Whole proteome of human cells expressing only wild-type ubiquitin after ubiquitin replacement [1-272 of 4897]

These are cultured human cells engineered for ubiquitin replacement. Endogenous ubiquitin is switched off and a transgenic ubiquitin is expressed in its place. In this sample the replacement is wild-type ubiquitin, so all eight polyubiquitin linkage types, including the atypical lysine 27 (K27) linkage, can still form. It is the reference state for cells in which K27 linkages are abolished.

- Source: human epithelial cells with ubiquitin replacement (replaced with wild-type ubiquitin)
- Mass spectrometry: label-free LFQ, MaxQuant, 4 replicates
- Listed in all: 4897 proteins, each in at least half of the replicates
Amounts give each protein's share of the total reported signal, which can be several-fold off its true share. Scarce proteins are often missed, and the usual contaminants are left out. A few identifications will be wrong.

symbol	accession	description	share (%)
PLEC	Q15149	Plectin	2.4
ACTG1	P63261	Actin, cytoplasmic 2	2.2
HSPD1	P10809	60 kDa heat shock protein, mitochondrial	1.6
GAPDH	P04406	Glyceraldehyde-3-phosphate dehydrogenase	1.5
VIM	P08670	Vimentin	1.4
HSPA8	P11142	Heat shock cognate 71 kDa protein	1.3
ANXA2/ANXA2P2	P07355	Annexin A2	1.3
FLNC	Q14315	Filamin-C	1.2
H4C1	P62805	Histone H4	1.2
H2BC21/H2BC11/H2BC3/…	Q16778	Histone H2B type 2-E	1
HSP90AA1	P07900	Heat shock protein HSP 90-alpha	0.92
ENO1	P06733	Alpha-enolase	0.88
EEF1A1/EEF1A1P5	P68104	Elongation factor 1-alpha 1	0.79
H2AC7	P20671	Histone H2A type 1-D	0.77
AHNAK	Q09666	Neuroblast differentiation-associated protein AHNAK	0.75
NPM1	P06748	Nucleophosmin	0.73
KRT8	P05787	Keratin, type II cytoskeletal 8	0.7
PKM	P14618	Pyruvate kinase PKM	0.68
HNRNPA2B1	P22626	Heterogeneous nuclear ribonucleoproteins A2/B1	0.65
TUBB4B	P68371	Tubulin beta-4B chain	0.65
HNRNPA1/HNRNPA1L2	P09651	Heterogeneous nuclear ribonucleoprotein A1	0.64
TUBA1A	Q71U36	Tubulin alpha-1A chain	0.62
KRT18	P05783	Keratin, type I cytoskeletal 18	0.54
ATP5F1B	P06576	ATP synthase F(1) complex subunit beta, mitochondrial	0.54
ACTN1	P12814	Alpha-actinin-1	0.5
HSP90AB1	P08238	Heat shock protein HSP 90-beta	0.49
NCL	P19338	Nucleolin	0.49
LMNA	P02545	Prelamin-A/C	0.47
HSPA9	P38646	Stress-70 protein, mitochondrial	0.47
HNRNPK	P61978	Heterogeneous nuclear ribonucleoprotein K	0.46
EEF2	P13639	Elongation factor 2	0.45
HSPE1	P61604	10 kDa heat shock protein, mitochondrial	0.42
SLC25A6	P12236	ADP/ATP translocase 3	0.42
HSPA5	P11021	Endoplasmic reticulum chaperone BiP	0.41
ATP5F1A	P25705	ATP synthase F(1) complex subunit alpha, mitochondrial	0.4
HNRNPU	Q00839	Heterogeneous nuclear ribonucleoprotein U	0.4
MYH9	P35579	Myosin-9	0.4
LGALS1	P09382	Galectin-1	0.39
CLTC	Q00610	Clathrin heavy chain 1	0.39
HSPA1B/HSPA1A	P0DMV9	Heat shock 70 kDa protein 1B	0.37
H1-2	P16403	Histone H1.2	0.37
DHRS2	Q13268	Dehydrogenase/reductase SDR family member 2, mitochondrial	0.36
PPIA	P62937	Peptidyl-prolyl cis-trans isomerase A	0.33
MSN	P26038	Moesin	0.33
MDH2	P40926	Malate dehydrogenase, mitochondrial	0.32
FLNA	Q60FE5	Filamin A	0.31
LDHA	P00338	L-lactate dehydrogenase A chain	0.3
EEF1G	P26641	Elongation factor 1-gamma	0.3
CFL1	P23528	Cofilin-1	0.29
STIP1	P31948	Stress-induced-phosphoprotein 1	0.29
H3C15	Q71DI3	Histone H3.2	0.29
P4HB	P07237	Protein disulfide-isomerase	0.28
CCT8	P50990	T-complex protein 1 subunit theta	0.28
VCP	P55072	Transitional endoplasmic reticulum ATPase	0.28
FASN	P49327	Fatty acid synthase	0.27
DDX5	P17844	Probable ATP-dependent RNA helicase DDX5	0.27
SFPQ	P23246	Splicing factor, proline- and glutamine-rich	0.27
HNRNPM	P52272	Heterogeneous nuclear ribonucleoprotein M	0.26
HNRNPC	P07910	Heterogeneous nuclear ribonucleoproteins C1/C2	0.26
LDHB	P07195	L-lactate dehydrogenase B chain	0.26
PRDX1	Q06830	Peroxiredoxin-1	0.26
TPI1	P60174	Triosephosphate isomerase	0.25
NME2	P22392	Nucleoside diphosphate kinase B	0.25
CCT2	P78371	T-complex protein 1 subunit beta	0.25
FLNB	O75369	Filamin-B	0.25
HSP90B1	P14625	Endoplasmin	0.25
LRPPRC	P42704	Leucine-rich PPR motif-containing protein, mitochondrial	0.24
KPNB1	Q14974	Importin subunit beta-1	0.23
PDIA3	P30101	Protein disulfide-isomerase A3	0.23
HNRNPD	Q14103	Heterogeneous nuclear ribonucleoprotein D0	0.23
CSE1L	P55060	Exportin-2	0.23
TPM3	P06753	Tropomyosin alpha-3 chain	0.22
PRKDC	P78527	DNA-dependent protein kinase catalytic subunit	0.22
EZR	P15311	Ezrin	0.22
RPS3A	P61247	Small ribosomal subunit protein eS1	0.22
GOT2	P00505	Aspartate aminotransferase, mitochondrial	0.21
CCT5	P48643	T-complex protein 1 subunit epsilon	0.21
DHX9	Q08211	ATP-dependent RNA helicase A	0.21
PHB2	Q99623	Prohibitin-2	0.21
CCT6A	P40227	T-complex protein 1 subunit zeta	0.21
EIF4A1	P60842	Eukaryotic initiation factor 4A-I	0.2
HNRNPA3	P51991	Heterogeneous nuclear ribonucleoprotein A3	0.2
VDAC1	P21796	Non-selective voltage-gated ion channel VDAC1	0.2
RPS4X	P62701	Small ribosomal subunit protein eS4, X isoform	0.2
NONO	Q15233	Non-POU domain-containing octamer-binding protein	0.2
YWHAE	P62258	14-3-3 protein epsilon	0.19
CCT3	P49368	T-complex protein 1 subunit gamma	0.19
HSPA4	P34932	Heat shock 70 kDa protein 4	0.19
YWHAZ	P63104	14-3-3 protein zeta/delta	0.19
MATR3	P43243	Matrin-3	0.19
CALR	P27797	Calreticulin	0.19
PARP1	P09874	Poly [ADP-ribose] polymerase 1	0.19
RPL4	P36578	Large ribosomal subunit protein uL4	0.19
PTBP1	A6NLN1	Polypyrimidine tract-binding protein 1	0.18
EIF3A	Q14152	Eukaryotic translation initiation factor 3 subunit A	0.18
CCT7	Q99832	T-complex protein 1 subunit eta	0.17
PDIA6	Q15084	Protein disulfide-isomerase A6	0.17
XRCC6	P12956	X-ray repair cross-complementing protein 6	0.17
SLC3A2	P08195	Amino acid transporter heavy chain SLC3A2	0.17
PHB1	P35232	Prohibitin 1	0.17
ALDOA	P04075	Fructose-bisphosphate aldolase A	0.17
EEF1D	P29692	Elongation factor 1-delta	0.16
ILF3	Q12906	Interleukin enhancer-binding factor 3	0.16
RPS2	P15880	Small ribosomal subunit protein uS5	0.16
CCT4	P50991	T-complex protein 1 subunit delta	0.16
RPSA	P08865	Small ribosomal subunit protein uS2	0.16
HNRNPH1	P31943	Heterogeneous nuclear ribonucleoprotein H	0.16
SHMT2	P34897	Serine hydroxymethyltransferase, mitochondrial	0.16
HSPB1	P04792	Heat shock protein beta-1	0.16
DDX39B	Q13838	Spliceosome RNA helicase DDX39B	0.16
RPL7	P18124	Large ribosomal subunit protein uL30	0.15
HNRNPL	P14866	Heterogeneous nuclear ribonucleoprotein L	0.15
PGK1	P00558	Phosphoglycerate kinase 1	0.15
LMNB1	P20700	Lamin-B1	0.15
RPS27A/UBB/UBA52	P62979	Ubiquitin-ribosomal protein eS31 fusion protein	0.15
RPL3	P39023	Large ribosomal subunit protein uL3	0.15
RPLP0/RPLP0P6	P05388	Large ribosomal subunit protein uL10	0.15
SND1	Q7KZF4	Staphylococcal nuclease domain-containing protein 1	0.15
RPN1	P04843	Dolichyl-diphosphooligosaccharide--protein glycosyltransferase subunit 1	0.15
RAN	P62826	GTP-binding nuclear protein Ran	0.15
ACTN4	O43707	Alpha-actinin-4	0.15
SPTBN1	Q01082	Spectrin beta chain, non-erythrocytic 1	0.15
PABPC1/PABPC3	P11940	Polyadenylate-binding protein 1	0.15
GANAB	Q14697	Neutral alpha-glucosidase AB	0.14
RPL6	Q02878	Large ribosomal subunit protein eL6	0.14
HSPH1	Q92598	Heat shock protein 105 kDa	0.14
IMPDH2	P12268	Inosine-5'-monophosphate dehydrogenase 2	0.14
TCP1	P17987	T-complex protein 1 subunit alpha	0.14
HADHA	P40939	Trifunctional enzyme subunit alpha, mitochondrial	0.14
DDX21	Q9NR30	Nucleolar RNA helicase 2	0.14
TKT	P29401	Transketolase	0.14
TUBB	P07437	Tubulin beta chain	0.14
SYNCRIP	O60506	Heterogeneous nuclear ribonucleoprotein Q	0.14
UBA1	P22314	Ubiquitin-like modifier-activating enzyme 1	0.14
RPS10/RPS10P5	P46783	Small ribosomal subunit protein eS10	0.14
FKBP4	Q02790	Peptidyl-prolyl cis-trans isomerase FKBP4	0.14
ACTA1/ACTC1/ACTG2/…	P68133	Actin, alpha skeletal muscle	0.13
TFRC	P02786	Transferrin receptor protein 1	0.13
TOP2A	P11388	DNA topoisomerase 2-alpha	0.13
PPIB	P23284	Peptidyl-prolyl cis-trans isomerase B	0.13
RPS13	P62277	Small ribosomal subunit protein uS15	0.13
TRIM28	Q13263	Transcription intermediary factor 1-beta	0.13
PA2G4	Q9UQ80	Proliferation-associated protein 2G4	0.13
ATP1A1	P05023	Sodium/potassium-transporting ATPase subunit alpha-1	0.13
PFN1	P07737	Profilin-1	0.13
SF3B1	O75533	Splicing factor 3B subunit 1	0.13
RPS18	P62269	Small ribosomal subunit protein uS13	0.13
RPLP2	P05387	Large ribosomal subunit protein P2	0.13
RPL10A	P62906	Large ribosomal subunit protein uL1	0.13
RPL7A	P62424	Large ribosomal subunit protein eL8	0.13
TUFM	P49411	Elongation factor Tu, mitochondrial	0.13
RPS9	P46781	Small ribosomal subunit protein uS4	0.13
XRCC5	P13010	X-ray repair cross-complementing protein 5	0.12
SERBP1	Q8NC51	SERPINE1 mRNA-binding protein 1	0.12
PSMD2	Q13200	26S proteasome non-ATPase regulatory subunit 2	0.12
RPL11	P62913	Large ribosomal subunit protein uL5	0.12
RPS3	P23396	Small ribosomal subunit protein uS3	0.12
KPNA2	P52292	Importin subunit alpha-1	0.12
SFN	P31947	14-3-3 protein sigma	0.12
SNRNP200	O75643	U5 small nuclear ribonucleoprotein 200 kDa helicase	0.12
NES	P48681	Nestin	0.12
H2BC12/H2BC4/H2BC15/…	O60814	Histone H2B type 1-K	0.12
RBMX	P38159	RNA-binding motif protein, X chromosome	0.12
RSL1D1	O76021	Ribosomal L1 domain-containing protein 1	0.12
RPL15	P61313	Large ribosomal subunit protein eL15	0.11
SPTAN1	Q13813	Spectrin alpha chain, non-erythrocytic 1	0.11
G3BP1	Q13283	Ras GTPase-activating protein-binding protein 1	0.11
RPL17	P18621	Large ribosomal subunit protein uL22	0.11
TAGLN2	P37802	Transgelin-2	0.11
RPS7	P62081	Small ribosomal subunit protein eS7	0.11
ILF2	Q12905	Interleukin enhancer-binding factor 2	0.11
RACK1	P63244	Small ribosomal subunit protein RACK1	0.11
RPL5	P46777	Large ribosomal subunit protein uL18	0.11
TLN1	Q9Y490	Talin-1	0.11
ANXA1	P04083	Annexin A1	0.11
RPS16	P62249	Small ribosomal subunit protein uS9	0.11
RPL23A	P62750	Large ribosomal subunit protein uL23	0.11
EIF5A/EIF5AL1/EIF5A2	P63241	Eukaryotic translation initiation factor 5A-1	0.11
CS	O75390	Citrate synthase, mitochondrial	0.11
RPS19	P39019	Small ribosomal subunit protein eS19	0.11
SLC25A5	P05141	ADP/ATP translocase 2	0.11
ANXA5	P08758	Annexin A5	0.11
DDX1	Q92499	ATP-dependent RNA helicase DDX1	0.11
EPRS1	P07814	Bifunctional glutamate/proline--tRNA ligase	0.1
RPL12	P30050	Large ribosomal subunit protein uL11	0.1
DDB1	Q16531	DNA damage-binding protein 1	0.1
SF3B3	Q15393	Splicing factor 3B subunit 3	0.1
GLS	O94925	Glutaminase kidney isoform, mitochondrial	0.099
UQCRC2	P22695	Cytochrome b-c1 complex subunit 2, mitochondrial	0.098
MCM7	P33993	DNA replication licensing factor MCM7	0.097
PDIA4	P13667	Protein disulfide-isomerase A4	0.096
RPL8	P62917	Large ribosomal subunit protein uL2	0.095
EIF3B	P55884	Eukaryotic translation initiation factor 3 subunit B	0.095
HMGB1/HMGB1P1	P09429	High mobility group protein B1	0.094
HADHB	P55084	Trifunctional enzyme subunit beta, mitochondrial	0.093
GSTP1	P09211	Glutathione S-transferase P	0.093
PRPF8	Q6P2Q9	Pre-mRNA-processing-splicing factor 8	0.093
HK1	P19367	Hexokinase-1	0.093
VDAC2	P45880	Non-selective voltage-gated ion channel VDAC2	0.093
MTHFD1	P11586	C-1-tetrahydrofolate synthase, cytoplasmic	0.092
S100A11	P31949	Protein S100-A11	0.091
MAP4	P27816	Microtubule-associated protein 4	0.091
KTN1	Q86UP2	Kinectin	0.091
HNRNPF	P52597	Heterogeneous nuclear ribonucleoprotein F	0.091
ITGB1	P05556	Integrin beta-1	0.09
KARS1	Q15046	Lysine--tRNA ligase	0.088
ARF3/ARF1	P61204	ADP-ribosylation factor 3	0.086
RPL13	P26373	Large ribosomal subunit protein eL13	0.086
LRRC59	Q96AG4	Leucine-rich repeat-containing protein 59	0.085
SSB	P05455	Lupus La protein	0.085
H2AZ1/H2AZ2	P0C0S5	Histone H2A.Z	0.084
RPL26	P61254	Large ribosomal subunit protein uL24	0.083
HNRNPR	O43390	Heterogeneous nuclear ribonucleoprotein R	0.083
SF3B2	Q13435	Splicing factor 3B subunit 2	0.082
ACLY	P53396	ATP-citrate synthase	0.082
MCM2	P49736	DNA replication licensing factor MCM2	0.081
EIF4G1	Q04637	Eukaryotic translation initiation factor 4 gamma 1	0.081
PRDX3	P30048	Thioredoxin-dependent peroxide reductase, mitochondrial	0.081
RPS6	P62753	Small ribosomal subunit protein eS6	0.081
GCN1	Q92616	Stalled ribosome sensor GCN1	0.081
FUS	P35637	RNA-binding protein FUS	0.08
PCBP1	Q15365	Poly(rC)-binding protein 1	0.08
SRSF3	P84103	Serine/arginine-rich splicing factor 3	0.079
RAB1B	Q9H0U4	Ras-related protein Rab-1B	0.079
MCM4	P33991	DNA replication licensing factor MCM4	0.079
RPS17	P08708	Small ribosomal subunit protein eS17	0.078
MAGEA4	P43358	Melanoma-associated antigen 4	0.078
RPL31	P62899	Large ribosomal subunit protein eL31	0.078
DYNC1H1	Q14204	Cytoplasmic dynein 1 heavy chain 1	0.078
RPL9	P32969	Large ribosomal subunit protein uL6	0.078
NOP2	P46087	28S rRNA (cytosine(4447)-C(5))-methyltransferase	0.078
RBBP4	Q09028	Histone-binding protein RBBP4	0.077
S100A10	P60903	Protein S100-A10	0.077
CANX	P27824	Calnexin	0.077
XPO1	O14980	Exportin-1	0.076
YBX1	P67809	Y-box-binding protein 1	0.076
CALM3/CALM2/CALM1	P0DP25	Calmodulin-3	0.076
PAICS	P22234	Bifunctional phosphoribosylaminoimidazole carboxylase/phosphoribosylaminoimidazole succinocarboxamide synthetase	0.076
GARS1	P41250	Glycine--tRNA ligase	0.075
TPR	P12270	Nucleoprotein TPR	0.075
KHSRP	Q92945	Far upstream element-binding protein 2	0.075
CD44	P16070	CD44 antigen	0.074
EFTUD2	Q15029	116 kDa U5 small nuclear ribonucleoprotein component	0.074
RPS5	P46782	Small ribosomal subunit protein uS7	0.074
RPL14	P50914	Large ribosomal subunit protein eL14	0.074
RPS11	P62280	Small ribosomal subunit protein uS17	0.074
RPLP1	P05386	Large ribosomal subunit protein P1	0.074
MCM3	P25205	DNA replication licensing factor MCM3	0.074
UQCRC1	P31930	Cytochrome b-c1 complex subunit 1, mitochondrial	0.074
SRSF1	Q07955	Serine/arginine-rich splicing factor 1	0.074
HNRNPA0	Q13151	Heterogeneous nuclear ribonucleoprotein A0	0.073
MCM6	Q14566	DNA replication licensing factor MCM6	0.073
RPS15	P62841	Small ribosomal subunit protein uS19	0.073
HNRNPH3	P31942	Heterogeneous nuclear ribonucleoprotein H3	0.072
OAT	P04181	Ornithine aminotransferase, mitochondrial	0.072
NOP56	O00567	Nucleolar protein 56	0.072
RPS25	P62851	Small ribosomal subunit protein eS25	0.071
RPS14	P62263	Small ribosomal subunit protein uS11	0.071
CAP1	Q01518	Adenylyl cyclase-associated protein 1	0.071
BCAP31	P51572	B-cell receptor-associated protein 31	0.07
SEPTIN9	Q9UHD8	Septin-9	0.07
H2AC18/H2AC20	Q6FI13	Histone H2A type 2-A	0.07
FUBP1	Q96AE4	Far upstream element-binding protein 1	0.07
PGAM1	P18669	Phosphoglycerate mutase 1	0.07
SF3A1	Q15459	Splicing factor 3A subunit 1	0.07
EEF1A2	Q05639	Elongation factor 1-alpha 2	0.069
MACROH2A1	O75367	Core histone macro-H2A.1	0.069
RPL27	P61353	Large ribosomal subunit protein eL27	0.069
CKAP4	Q07065	Cytoskeleton-associated protein 4	0.069
RPS8	P62241	Small ribosomal subunit protein eS8	0.068
HSP90AB2P	Q58FF8	Putative heat shock protein HSP 90-beta 2	0.068
RPL19	P84098	Large ribosomal subunit protein eL19	0.068

The most abundant proteins are cytoskeletal (plectin, actin, vimentin, filamins), glycolytic enzymes, chaperones, histones and RNA-binding proteins, as expected for a proliferating cultured cell line. Keratins 8 and 18 and vimentin are detected together at high levels. Values are each protein's percentage share of the total measured intensity, not absolute amounts.